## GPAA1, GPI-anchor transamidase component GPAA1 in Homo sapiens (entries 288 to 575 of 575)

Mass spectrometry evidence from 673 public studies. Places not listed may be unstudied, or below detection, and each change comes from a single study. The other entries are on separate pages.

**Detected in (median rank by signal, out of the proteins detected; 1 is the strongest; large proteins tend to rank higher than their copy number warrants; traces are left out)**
stem cell-derived cerebral organoids	rank 2900 of 5600 (1 study)
HCT116 cells	rank 3300 of 7200 (11 studies, middle half 3100 to 3700)
peripheral blood leukocytes	rank 2500 of 4100 (1 study)
H460 cells	rank 3200 of 6500 (1 study)
293T cells (Homo sapiens with Severe acute respiratory syndrome coronavirus 2)	rank 3500 of 7600 (1 study)
kidney endothelial cells	rank 3700 of 8500 (1 study)
A-498 cells	rank 3400 of 7400 (1 study)
BT-549 cells	rank 3400 of 7200 (2 studies, 2000 to 4800)
monocyte-derived macrophages	rank 3000 of 5800 (5 studies, 1500 to 3300)
HPAF-II cells	rank 2800 of 4900 (1 study)
ChiPS4 cells	rank 2500 of 3900 (1 study)
articular chondrocytes	rank 3400 of 7200 (1 study)
lung	rank 3800 of 8800 (3 studies, 3500 to 6400)
JJN-3 cells	rank 3700 of 8400 (1 study)
neural progenitor cells	rank 3200 of 6500 (2 studies, 3000 to 3500)
KYSE-270 cells	rank 3700 of 8300 (1 study)
PLB-985 cells	rank 3100 of 5900 (1 study)
U937 cells	rank 3000 of 5400 (6 studies, 1500 to 4300)
D283 Med cells	rank 4000 of 9600 (1 study)
LS180 cells	rank 4200 of 11000 (1 study)
AMO-1 cells	rank 2900 of 5300 (1 study)
Ishikawa cells	rank 3000 of 5400 (2 studies, 2200 to 3700)
Jurkat cells	rank 3600 of 8000 (4 studies, 3400 to 4600)
pheochromocytoma cells	rank 2400 of 3600 (1 study)
OCI-AML3 cells	rank 2600 of 4100 (3 studies, 1900 to 3600)
mesenchymal stem cells	rank 2700 of 4500 (2 studies, 1700 to 3700)
iPSC-derived microglia	rank 3400 of 6700 (2 studies, 3300 to 3400)
liver endothelial cells	rank 3800 of 8400 (1 study)
A549 cells	rank 3400 of 6700 (20 studies, middle half 2300 to 3800)
left ventricle	rank 3400 of 6700 (2 studies, 2800 to 4000)
OV81.2 cells	rank 3500 of 7200 (1 study)
skull bone marrow	rank 2700 of 4300 (1 study)
ML-2 cells	rank 3100 of 5800 (1 study)
osteosarcoma cells	rank 3500 of 7100 (1 study)
melanoma	rank 3500 of 7300 (3 studies, 3300 to 4500)
synovial membrane	rank 3400 of 7000 (1 study)
Mast97 cells	rank 3900 of 8700 (1 study)
SKM-1 cells	rank 3200 of 6000 (1 study)
substantia nigra	rank 3000 of 5000 (2 studies, 2700 to 3200)
AGS cells	rank 3400 of 6500 (2 studies, 3000 to 3700)
EBC-1 cells	rank 3500 of 7100 (1 study)
esophagus	rank 3200 of 5900 (2 studies, 2800 to 3600)
Mono-Mac-6 cells	rank 3200 of 6000 (1 study)
SH-SY5Y cells	rank 3800 of 8400 (9 studies, middle half 3200 to 4500)
lung endothelial cells	rank 3900 of 8500 (1 study)
skin organoid epidermis	rank 3500 of 7100 (1 study)
T cells	rank 3000 of 5300 (2 studies, 3000 to 3100)
LS1034 cells	rank 3700 of 7900 (1 study)
AsPC-1 cells	rank 3400 of 6700 (1 study)
WaGa cells (Homo sapiens with Merkel cell polyomavirus)	rank 2700 of 4200 (1 study)
peripheral blood leukemia cells	rank 3200 of 5600 (3 studies, 3100 to 3800)
DLD-1 cells	rank 4000 of 8900 (3 studies, 2700 to 4400)
mobilized peripheral blood CD34+ cells	rank 3900 of 8300 (1 study)
MIA PaCa-2 cells	rank 3400 of 6500 (6 studies, 2400 to 4100)
brain endothelial cells	rank 3900 of 8500 (1 study)
dermal microvascular endothelial cells	rank 3500 of 6700 (2 studies, 2500 to 4500)
NCI-H1568 cells	rank 3600 of 7200 (1 study)
RKO cells	rank 3600 of 7100 (4 studies, 2200 to 4400)
KBM-7 cells	rank 3700 of 7500 (1 study)
Panc-1 cells	rank 3500 of 6600 (5 studies, 1600 to 4800)
trophectoderm-like cells	rank 4000 of 8600 (1 study)
hepatocytes	rank 3100 of 5200 (2 studies, 3000 to 3200)
hTERT RPE-1 cells	rank 3800 of 7800 (2 studies)
DKFZ-BT66 cells	rank 3300 of 5700 (1 study)
neurons	rank 3300 of 5800 (1 study)
glioblastoma cells	rank 3700 of 7200 (3 studies, 980 to 4200)
peripheral blood mononuclear cells	rank 3400 of 6300 (2 studies, 2900 to 4000)
neutrophils	rank 3100 of 5000 (1 study)
Kasumi-1 cells	rank 3100 of 5200 (2 studies, 3000 to 3300)
cardiac endothelial cells	rank 4000 of 8400 (1 study)
blastocyst	rank 3300 of 5800 (1 study)
aortic endothelial cells	rank 4100 of 8600 (1 study)
brain organoids (Homo sapiens with Oropouche virus)	rank 3200 of 5200 (1 study)
SNU-C5 cells (Homo sapiens with Escherichia coli)	rank 4200 of 9100 (1 study)
H1299 cells	rank 3800 of 7500 (2 studies, 3500 to 4200)
hESC-derived organoids	rank 3700 of 7200 (1 study)
SIG-M5 cells	rank 3400 of 5800 (1 study)
patient-derived tumoroids	rank 3600 of 6600 (1 study)
ARPE-19 cells	rank 3600 of 6600 (2 studies, 3200 to 4000)
frontal cortex	rank 2900 of 4100 (1 study)
CD4+CCR6+ T cells	rank 3100 of 5000 (1 study)
RCC4 cells	rank 3500 of 6300 (1 study)
cancer-associated fibroblasts	rank 3600 of 6700 (2 studies, 3300 to 4000)
bone marrow plasma cells	rank 3400 of 5900 (1 study)
cancer cell lines	rank 3600 of 6600 (1 study)
bronchoalveolar lavage fluid	rank 3000 of 4600 (1 study)
intracellular in epithelial cells (Pseudomonas aeruginosa with Homo sapiens)	rank 2900 of 4200 (1 study)
oral squamous cell carcinoma	rank 3000 of 4600 (1 study)
iPSC-derived retinal pigment epithelium	rank 3900 of 7600 (1 study)
colorectal adenoma	rank 3600 of 6300 (2 studies, 3500 to 3600)
GP2d cells	rank 3700 of 6700 (1 study)
MEG-01 cells	rank 3900 of 7300 (2 studies, 3200 to 4500)
kidney organoids	rank 2900 of 4200 (1 study)
KG-1 cells	rank 3500 of 6000 (1 study)
SNU-C5 cells	rank 4100 of 8000 (1 study)
liver	rank 3300 of 5300 (5 studies, 1400 to 4300)
embryonic stem cells	rank 4100 of 8100 (4 studies, 3600 to 5200)
SW620 cells	rank 3800 of 6800 (3 studies, 3100 to 5200)
mesangial cells	rank 3800 of 6800 (1 study)
HCT-15 cells	rank 3400 of 5400 (1 study)
OCI-AML2 cells	rank 3300 of 5200 (2 studies, 2700 to 3900)
MAST109 cells	rank 4300 of 8700 (1 study)
double-positive cells	rank 3500 of 5800 (1 study)
telencephalic organoids	rank 3500 of 5900 (1 study)
SET-2 cells	rank 3500 of 5900 (1 study)
cervical squamous cell carcinoma cells	rank 3700 of 6300 (1 study)
MM6 cells	rank 3600 of 5900 (1 study)
vertebra	rank 3500 of 5700 (1 study)
pancreatic islets	rank 3900 of 6900 (1 study)
CA1 region of hippocampus	rank 3400 of 5300 (1 study)
iPSC-derived myoblasts	rank 3600 of 5700 (1 study)
CD4+ CAR-T cells	rank 3400 of 5100 (1 study)
liver spheroids	rank 3700 of 5900 (1 study)
pluripotent stem cells	rank 3600 of 5600 (1 study)
SK-N-BE(2) cells (Homo sapiens with Human alphaherpesvirus 3)	rank 3600 of 5600 (1 study)
SUM159PT cells	rank 3500 of 5500 (3 studies, 3400 to 3700)
KM12L4a cells	rank 3600 of 5600 (1 study)
mammary xenograft tumor (Homo sapiens with Mus musculus)	rank 4300 of 8100 (1 study)
BJ-5ta cells	rank 3900 of 6400 (1 study)
NCI-H929 cells	rank 4500 of 8500 (1 study)
lymphoma cell lines	rank 4700 of 9100 (1 study)
SK-BR-3 cells	rank 3600 of 5600 (1 study)
PL-21 cells	rank 3700 of 5700 (1 study)
Ewing sarcoma xenograft tumors (Homo sapiens with Mus musculus)	rank 3700 of 5600 (1 study)
skull	rank 3500 of 5100 (1 study)
pancreatic tumor	rank 4500 of 8200 (2 studies, 3600 to 5300)
iPSC-derived cardiac cells	rank 4100 of 6800 (1 study)
prefrontal cortex	rank 4600 of 8500 (1 study)
SKOV3-IP1 cells	rank 3900 of 6300 (1 study)
EOL-1 cells	rank 3800 of 5900 (1 study)
OECM-1 cells	rank 4100 of 6700 (1 study)
HEL92.1.7 cells	rank 3800 of 5800 (1 study)
KG-1a cells	rank 3900 of 6000 (1 study)
tumor pericytes	rank 3800 of 5600 (1 study)
1BR3-hTERT cells	rank 4300 of 7400 (1 study)
hippocampal graft (Homo sapiens with Mus musculus)	rank 4400 of 7600 (1 study)
myocardium	rank 3900 of 6000 (1 study)
low-grade serous ovarian carcinoma cell lines	rank 3700 of 5500 (1 study)
1321N1 cells	rank 5300 of 11000 (1 study)
fibroblasts (Homo sapiens with human cytomegalovirus)	rank 4200 of 6600 (1 study)
SD-1 cells	rank 3900 of 5700 (1 study)
OVCAR-8 cells	rank 4100 of 6300 (2 studies, 4000 to 4200)
ovarian tumor	rank 4400 of 7300 (3 studies, 3000 to 4700)
UT-7 cells	rank 4000 of 5900 (1 study)
microglia	rank 4400 of 7200 (1 study)
OCI-Ly1 cells	rank 4600 of 7900 (1 study)
pericytes	rank 4200 of 6500 (1 study)
Flp-In 293 cells	rank 4600 of 7700 (1 study)
MEL202 R625G-DEG cells	rank 4700 of 7900 (1 study)
NB4 cells	rank 4100 of 6000 (1 study)
MOLT-4 cells	rank 4200 of 6100 (1 study)
synovial fibroblasts	rank 4100 of 6000 (1 study)
U1 cells (Homo sapiens with Human immunodeficiency virus 1)	rank 4300 of 6400 (1 study)
embryoid bodies	rank 4700 of 7200 (1 study)
SW1990 cells	rank 4800 of 7000 (1 study)
NALM-6 cells	rank 5200 of 8100 (1 study)
RC-K8 cells	rank 5100 of 7800 (1 study)
fibroblasts (Homo sapiens with Murine respirovirus)	rank 5100 of 7300 (1 study)

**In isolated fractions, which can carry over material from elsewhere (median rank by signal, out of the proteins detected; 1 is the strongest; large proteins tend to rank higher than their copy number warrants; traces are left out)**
HEK293T cells, REEP5-positive ER membrane vesicles	rank 360 of 3700 (1 study)
lung adenocarcinoma cell lines, membranes	rank 360 of 2200 (1 study)
glioblastoma cells, mitochondria-associated membranes	rank 790 of 7500 (1 study)
HEK293T cells, SEC61b-positive ER membrane vesicles	rank 390 of 1700 (1 study)
RT4 cells, amyloid fraction	rank 360 of 1300 (1 study)
IMR-90 cells, insoluble fraction	rank 850 of 7300 (1 study)
PNT2 cells, membranes	rank 580 of 3000 (1 study)
NCI-H358 tumoroids, extracellular matrix extract	rank 650 of 2500 (1 study)
SHEP21N cells, membranes	rank 770 of 3200 (1 study)
HEK293 cells, mitochondria	rank 1100 of 7000 (2 studies, 480 to 1800)
NCI-H358 cells in decellularized lung scaffold, extracellular matrix extract (Homo sapiens with Rattus norvegicus)	rank 770 of 3000 (1 study)
iPSC-derived astrocytes, culture medium	rank 820 of 3100 (1 study)
rhabdomyosarcoma cells, membranes	rank 1000 of 4500 (1 study)
U2OS cells, mitochondria-enriched membranes	rank 940 of 3900 (1 study)
RPMI 8226 cells, cell surface	rank 940 of 3400 (1 study)
SK-N-BE(2)-C cells, plasma membrane	rank 1100 of 4900 (1 study)
IMR-90 cells, soluble fraction	rank 1400 of 7100 (1 study)
A549 cells, early endosomes (Homo sapiens with Influenza A virus)	rank 1500 of 7400 (1 study)
iPSC-derived cardiac fibroblast matrix, decellularized extracellular matrix	rank 1400 of 5700 (1 study)
Huh7 cells, cytoplasm	rank 1500 of 5700 (1 study)
A549 cells, late endosomes (Homo sapiens with Influenza A virus)	rank 1700 of 7200 (1 study)
metastatic melanoma tissue, extracellular vesicles	rank 1600 of 6000 (1 study)
foreskin fibroblasts, cytoplasm	rank 1600 of 5900 (1 study)
HEK293T cells, microsomes	rank 1900 of 6400 (1 study)

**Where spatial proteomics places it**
endoplasmic reticulum	U2OS cells, Flp-In 293 cells, MRC-5 cells, fibroblasts, HEK293 cells, SGBS adipocytes, THP-1 cells, A549 cells

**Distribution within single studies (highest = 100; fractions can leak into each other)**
foreskin fibroblasts 100, embryoid bodies 58, induced pluripotent stem cells 45
HL-60 cells 100, ME-1 cells 76, MM1 cells 65, ML-2 cells 62, down to RS4;11 cells 24
RPMI-7951 cells 100, SH-4 cells 93, SK-MEL-3 cells 90, SK-MEL-1 cells 53, down to G-361 cells 41
TT cells 100, SU.86.86 cells 41, COR-L24 cells 41, KYSE-270 cells 23
foreskin fibroblasts 100
CAL-33 cells 100, SK-N-AS cells 69, HEK293T cells 51, Jurkat cells 46
PLC/PRF/5 cells 100, SNU-182 cells 90, SNU-387 cells 86, HLE cells 75, down to HuH-1 cells 38
SK-MEL-2 cells 100, SK-MEL-147 cells 92, LPS141 cells 87, MCF7 cells 85, down to Jurkat cells 50
HPAC cells 100, PANC-1 cells 79, AsPC-1 cells 74, MIA PaCa-2 cells 62, down to SW1990 cells 27
PLC/PRF/5 cells 100, SNU-182 cells 90, SNU-387 cells 85, HLE cells 75, down to PH5CM-LTb1 cells 35
KURAMOCHI cells 100, IGROV1 cells 73, NIH:OVCAR-3 cells 63, CaOV3 cells 61, down to ES-2 cells 39
fractions of HEK293T cells: REEP5-positive ER membrane vesicles 100, microsomes 13, whole 6
fractions of HEK293T cells: SEC61b-positive ER membrane vesicles 100, microsomes 15, whole 9
fractions of MDA-MB-231 cells: motile vesicles 100, large extracellular vesicles 63, blebbisomes 53, small extracellular vesicles 2

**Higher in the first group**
RTCB knockout vs non-targeting control, both pre-treated with interferon alpha [human A549 lung adenocarcinoma cells pre-treated with interferon alpha]: quantified only in RTCB KO (n=4)
adrenocortical tumour vs normal adrenal tissue [adrenal gland tissue from children]: 1.5x (n=32)
osteogenic induction for 14 days vs growth medium (day 0), mock control cells [human ASC/TERT1 adipose-derived mesenchymal stem cells carrying an empty vector]: 1.8x (n=3)
adipogenic differentiation (14 days) vs undifferentiated [human bone marrow-derived mesenchymal stromal cells expanded in culture]: 2.1x (n=5)
paraquat (100 µM, 24 h) vs untreated [primary human brain microvascular endothelial cells]: 3.3x (n=3)
development group (neonates and infants) vs children and adults [brain microvessels isolated from post-mortem human cortex]: 3x (n=10)
colon tumour vs non-tumour mucosa [extracellular vesicles isolated from the interstitium of human colon tissue]: 2.1x (n=10)
cortical organoids (BrainPhys medium) vs undifferentiated iPSCs [10-week cortical organoids differentiated from human induced pluripotent stem cells vs human induced pluripotent stem cells (UCLiOO017-A-1 line)]: 2x (n=3)
venetoclax-azacitidine resistant subline vs parental [human HL-60 acute myeloid leukemia cells]: 1.5x (n=4)
narciclasine (24 h) vs DMSO [human HMC3 microglial cells]: 1.5x (n=3)
Ngn2-induced neurons (18 days) vs hiPSCs [human hiPSC-derived Ngn2-induced neurons vs human hiPSCs]: 1.5x (n=2)
FAM134A/C double knockout vs wild type [day-12 induced neurons derived from human H9 embryonic stem cells]: 1.4x (n=3)
FAM134A/B/C triple knockout vs wild type [day-12 induced neurons derived from human H9 embryonic stem cells]: 1.3x (n=3)
FAM134A/B/C and TEX264 quadruple knockout vs wild type [day-12 induced neurons derived from human H9 embryonic stem cells]: 1.3x (n=3)
JC polyomavirus infection (day 14) vs mock infection [small extracellular vesicles from the supernatant of human iPSC-derived astrocytes]: quantified only in JCPyV D14 (n=4)
day 17 of differentiation vs day 0 [human induced pluripotent stem cells differentiated into keratinocytes in culture]: 1.7x (n=5)
day 3 of neuronal differentiation vs undifferentiated iPSCs [human KOLF2.1J iPSCs differentiated into neurons in culture]: 1.8x (n=5)
day 7 of neuronal differentiation vs undifferentiated iPSCs [human KOLF2.1J iPSCs differentiated into neurons in culture]: 1.8x (n=5)
day 10 of neuronal differentiation vs undifferentiated iPSCs [human KOLF2.1J iPSCs differentiated into neurons in culture]: 1.7x (n=5)
day 14 of neuronal differentiation vs undifferentiated iPSCs [human KOLF2.1J iPSCs differentiated into neurons in culture]: 2.1x (n=5); this study has 2 more such comparisons
day 4 of differentiation vs day 0 iPSCs [human Ff-I01 iPSCs differentiated into hepatocyte-like cells in 2D culture]: 1.6x (n=2)
day 7 of differentiation vs day 0 iPSCs [human Ff-I01 iPSCs differentiated into hepatocyte-like cells in 2D culture]: 1.8x (n=3)
day 9 of differentiation vs day 0 iPSCs [human Ff-I01 iPSCs differentiated into hepatocyte-like cells in 2D culture]: 2.1x (n=3)
day 11 of differentiation vs day 0 iPSCs [human Ff-I01 iPSCs differentiated into hepatocyte-like cells in 2D culture]: 2.7x (n=3); this study has 3 more such comparisons
differentiation day 4 (96 h) vs proliferating myoblasts (day -1) [immortalized human KM155C25 skeletal muscle satellite cells]: 1.3x (n=3)
hepatocellular carcinoma tumor vs matched adjacent non-tumor tissue [liver tissue of hepatocellular carcinoma patients]: 1.9x (n=8)
MALAT1 knockdown vs negative control [human LM3 hepatocellular carcinoma cells]: quantified only in MALAT1 knockdown (n=3)
day 15 of differentiation vs day 0, wild type [human LUHMES cells differentiated towards neurons in culture]: 2x (n=3)
cisplatin-resistant vs cisplatin-sensitive [human MDA-MB-231 triple-negative breast cancer cells]: 1.5x (n=3)
day 59 duct-like organoids vs day 13 pancreatic progenitors [pancreatic cells differentiated in vitro from human embryonic stem cell line HUES8]: 19x (n=3)
day 3 vs day 0 of neuronal induction, 3D culture [human ReNcell neural stem cells differentiated into neurons]: 1.3x (n=2)
day 8 vs day 0 of neuronal induction, 3D culture [human ReNcell neural stem cells differentiated into neurons]: 1.6x (n=2)
day 18 vs day 0 of neuronal induction, 3D culture [human ReNcell neural stem cells differentiated into neurons]: 1.8x (n=2)
palbociclib alone (enlarged) vs palbociclib plus Torin1 for 6 days [human RPE1 cells arrested in G1 with palbociclib]: 1.4x (n=3)
differentiated vs undifferentiated, wild type [human SH-SY5Y neuroblastoma cells]: 1.7x (n=3)
differentiation for 10 days vs undifferentiated, wild type [human SH-SY5Y neuroblastoma cells]: 1.6x (n=3)
DON vs untreated [human U1 promonocytic cells latently infected with HIV-1]: 1.3x (n=3)
DON plus prostratin vs untreated [human U1 promonocytic cells latently infected with HIV-1]: 1.3x (n=3)
DON vs untreated [human U937 promonocytic cells]: 1.6x (n=3)
DON plus prostratin vs untreated [human U937 promonocytic cells]: 1.6x (n=3)

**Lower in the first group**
dBET6-resistant vs parental [human A1847 ovarian cancer cells]: 2.8x (n=4)
thalidomide-degrader-resistant vs parental [human A1847 ovarian cancer cells]: 2.2x (n=4)
SARS-CoV-2 infection (24 h) vs mock [human Calu-3 cells]: 1.4x (n=3)
hESC-macrophage engraftment vs no macrophages, day 3 [engineered cardiac microtissues from human embryonic stem cell-derived cardiomyocytes and fibroblasts]: 1.7x (n=7)
25 µM mitragynine (24 h) vs DMSO vehicle [human HT-29 colorectal adenocarcinoma cells]: 1.5x (n=5)
hepatocellular carcinoma vs intrahepatic cholangiocarcinoma on normal liver [fresh-frozen tumour tissue from patients with liver or bile duct cancers]: 2x (n=6)
BCL2 inhibitor (72 h) vs DMSO [human high-grade serous ovarian cancer cells]: quantified only in DMSO (n=3)
500 nM decitabine vs untreated [human SKOV3-IP1 ovarian cancer cells]: 2.6x (n=3)

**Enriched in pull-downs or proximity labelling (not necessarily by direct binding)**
CAR-BirA BioID vs control construct [streptavidin pull-downs from human 16HBE bronchial epithelial cells]: quantified only in CAR-BirA (n=4)
HA-SARS-CoV-2 NSP6 pull-down vs control pull-down [anti-HA pull-downs from human A549 cells expressing HA-tagged viral proteins]: quantified only in SARS2 NSP6 (n=4)
FLAG-PLIN5 pull-down vs FLAG-β-Gal pull-down [anti-FLAG pull-downs from human AC16 cardiomyocytes]: quantified only in PLIN5 wt IP (n=3)
3xFLAG-AMBRA1 pull-down vs 3xFLAG alone [anti-FLAG pull-downs from human BT-12 atypical teratoid rhabdoid tumor cells]: 2.2x (n=5)
x-alk-IAA probe with UV vs DMSO vehicle [neutravidin pull-downs of clicked probe-labeled proteins from human epithelial cancer cells]: quantified only in x-alk-IAA UV (n=4)
x-alk-IAA probe with UV vs without UV [neutravidin pull-downs of clicked probe-labeled proteins from human epithelial cancer cells]: quantified only in x-alk-IAA UV (n=4)
x-alk-TA probe with UV vs without UV [neutravidin pull-downs of clicked probe-labeled proteins from human epithelial cancer cells]: quantified only in x-alk-TA UV (n=4)
wild-type envelope pull-down vs control pull-down [anti-FLAG pull-downs from human HaCaT keratinocytes expressing FLAG-tagged dengue virus envelope protein]: 3.4x (n=3)
SLC6A8 wild-type pull-down vs GFP alone [Strep-Tactin pull-downs from human HEK293 Jump-In cells expressing Strep-HA tagged bait]: quantified only in SLC6A8 WT (n=2)
FAM134C homodimer pull-down vs Venus fragments alone [anti-GFP pull-downs from human HEK293T cells transiently expressing split-Venus fragments]: quantified only in FAM134C homodimer (n=3)
GPER1-APEX2 proximity labelling vs APEX2-NES control [streptavidin pull-downs of biotinylated proteins from human HEK293T cells transiently expressing APEX2 fusion proteins]: quantified only in GPER1-APEX2 (n=3)
GPER1-APEX2 with estradiol vs APEX2-NES control [streptavidin pull-downs of biotinylated proteins from human HEK293T cells transiently expressing APEX2 fusion proteins]: quantified only in GPER1-APEX2 + E2 (n=3)
TOMM22-FLAG pull-down vs empty vector pull-down [anti-FLAG pull-downs from mitochondria of human HEK293T cells]: 2x (n=4)
wild-type envelope pull-down vs control pull-down [anti-FLAG pull-downs from human Huh7 cells expressing FLAG-tagged dengue virus envelope protein]: 8.2x (n=3)
E273T envelope pull-down vs control pull-down [anti-FLAG pull-downs from human Huh7 cells expressing FLAG-tagged dengue virus envelope protein]: 8.8x (n=3)
673A-Ald probe pull-down vs DMSO no-probe control [streptavidin pull-downs from human cells with doxycycline-induced NRAS Q61R expression after 14 days of senescence induction]: quantified only in 673A-Ald probe (n=4)
surface biotinylation pull-down vs non-biotinylated control [KMT2A-rearranged B-cell precursor acute lymphoblastic leukemia patient-derived xenograft cells isolated from spleens of NSG mice]: quantified only in Biotinylated (n=11)
probe 1 vs Navtemadlin alone without probe [streptavidin-enriched proteins from human SJSA-1 cells photo-crosslinked with clickable probes]: quantified only in Probe 1 (n=4)
probe 2 vs Navtemadlin alone without probe [streptavidin-enriched proteins from human SJSA-1 cells photo-crosslinked with clickable probes]: quantified only in Probe 2 (n=4)
OB-b3 probe (1 µM) vs null probe (20 µM) [biotin-azide Neutravidin pull-downs of photo-crosslinked probe-labelled proteins from human SJSA-1 cells]: quantified only in OB-b3 probe (n=4)
OP-1 probe (10 µM) vs null probe (20 µM) [biotin-azide Neutravidin pull-downs of photo-crosslinked probe-labelled proteins from human SJSA-1 cells]: quantified only in OP-1 probe (n=4)
PP-2 probe (5 µM) vs null probe (20 µM) [biotin-azide Neutravidin pull-downs of photo-crosslinked probe-labelled proteins from human SJSA-1 cells]: quantified only in PP-2 probe (n=4)
OB-b3 probe vs parent compound OB-b alone [streptavidin-type (NeutrAvidin) enrichment of probe-labelled proteins from human SJSA-1 cells]: quantified only in probe (n=4)
probe PP-2 vs parent compound without probe [biotin-neutravidin enrichments of photo-crosslinked, clicked proteins from human SJSA-1 osteosarcoma cells]: quantified only in probe (n=4)

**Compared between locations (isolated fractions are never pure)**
embryonal carcinoma cells vs foreskin fibroblasts [Homo sapiens]: quantified only in Fibroblasts (n=3)
density fraction 7 (mitochondria-enriched EVs) vs fraction 4 (endo-lysosomal-enriched EVs) [extracellular vesicles isolated by density gradient from postmortem brain tissue of individuals with Alzheimer's disease]: 2x higher (n=8)
membrane/organelle fraction vs cytosol, resting cells [Homo sapiens CD4+ T cells]: 2.5x higher (n=3)
isolated cerebral vessels vs bulk cortical tissue [cortical brain tissue of healthy adult humans]: 3.9x higher (n=4)
embryonic stem cells vs foreskin fibroblasts [Homo sapiens]: quantified only in Fibroblasts (n=3)
fibroblastic foci vs IPF alveoli [laser-capture microdissected formalin-fixed lung tissue from humans]: 2x higher (n=12)
fibroblasts vs iPSCs [Homo sapiens]: 2x higher (n=3)
foreskin fibroblasts vs H9 embryonic stem cells [Homo sapiens]: 1.4x higher (n=3)
foreskin fibroblasts vs HS980 embryonic stem cells [Homo sapiens]: 1.4x higher (n=3)
plasma membrane vs crude membrane in HBMEC/ciB cells [Homo sapiens HBMEC/ciB cells]: 1.6x lower (n=3)
microsomes vs cell lysate [human HEK293T cells expressing cleavable epitope-tagged REEP5]: 2.1x higher (n=3)
microsomes vs cell lysate [human HEK293T cells expressing cleavable epitope-tagged SEC61b]: 1.6x higher (n=3)
hepatic stellate cells vs hepatocytes [Homo sapiens]: 3.5x higher (n=3)
KURAMOCHI vs OVSAHO cells [Homo sapiens]: 1.7x higher (n=6)
KURAMOCHI vs NIHOVCAR3 cells [Homo sapiens]: 1.5x higher (n=6)
KURAMOCHI vs CAOV3 cells [Homo sapiens]: 1.6x higher (n=6)
liver sinusoidal endothelial cells vs hepatocytes [Homo sapiens]: 2.8x higher (n=3)
MoVes vs small EVs [extracellular vesicles from human MDA-MB-231 breast cancer cells]: 39x higher (n=3)